# Zymomonas mobilis ZMO0435 – 17 kDa surface antigen

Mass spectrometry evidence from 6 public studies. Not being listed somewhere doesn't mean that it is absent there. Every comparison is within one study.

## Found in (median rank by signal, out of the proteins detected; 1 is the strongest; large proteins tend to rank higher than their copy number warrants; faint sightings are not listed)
• cultured cells  rank 380 of 1500 (6 studies, 280 to 810)

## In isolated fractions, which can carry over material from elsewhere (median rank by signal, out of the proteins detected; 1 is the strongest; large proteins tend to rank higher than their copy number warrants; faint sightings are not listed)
• cultured cells, culture medium  rank 110 of 1200 (1 study)

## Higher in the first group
• cellobiose-adapted growth vs glucose growth — cell pellets of Zymomonas mobilis ZM4 expressing Caulobacter crescentus glycosyl hydrolase GH3 — 4.3x (n=3)
• sucrose-adapted growth vs glucose growth — cell pellets of Zymomonas mobilis ZM4 expressing Caulobacter crescentus glycosyl hydrolase GH3 — 2.3x (n=3)
• cellobiose-adapted growth vs glucose growth — extracellular fraction (culture supernatant) of Zymomonas mobilis ZM4 expressing Caulobacter crescentus glycosyl hydrolase GH3 — 2.7x (n=3)
• aerobic vs anaerobic growth, rich medium, growth phase — Zymomonas mobilis ZM4 cells grown in rich medium with glucose — 1.5x (n=3)
• aerobic vs anaerobic growth, rich medium, stationary phase — Zymomonas mobilis ZM4 cells grown in rich medium with glucose — 1.8x (n=3)
• 6 h vs first sample during ammonium-limited shift to N2 fixation — anaerobic minimal-medium cultures of Zymomonas mobilis ZM4 grown on glucose — 1.8x (n=3)
• 0.15 M isobutanol vs untreated minimal medium — Zymomonas mobilis ZM4 cultures grown anaerobically — 1.7x (n=4)

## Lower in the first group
• sucrose-adapted growth vs glucose growth — extracellular fraction (culture supernatant) of Zymomonas mobilis ZM4 expressing Caulobacter crescentus glycosyl hydrolase GH3 — 1.8x (n=3)
• minimal vs rich medium, anaerobic, stationary phase — Zymomonas mobilis ZM4 cells grown in minimal medium with glucose vs Zymomonas mobilis ZM4 cells grown in rich medium with glucose — 1.9x (n=3)
• 50% hydrolysate vs minimal medium — Zymomonas mobilis ZM4 cultures grown anaerobically — 1.7x (n=3)
• 100% hydrolysate vs minimal medium — Zymomonas mobilis ZM4 cultures grown anaerobically — 1.7x (n=3)